**Synaptogyrin-4 (Syngr4), Mus musculus**

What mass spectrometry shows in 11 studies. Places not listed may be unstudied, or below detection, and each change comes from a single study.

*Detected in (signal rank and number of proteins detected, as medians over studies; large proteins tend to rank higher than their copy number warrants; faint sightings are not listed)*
sperm | rank 340 of 4200 (3 studies, 140 to 1300)
round spermatids | rank 790 of 6100 (2 studies, 550 to 1000)
testis | rank 2100 of 5100 (6 studies, 240 to 6700)

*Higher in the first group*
zygotene vs leptotene spermatocytes, in sorted male germ cells from mouse testis: 4.9× (n=3)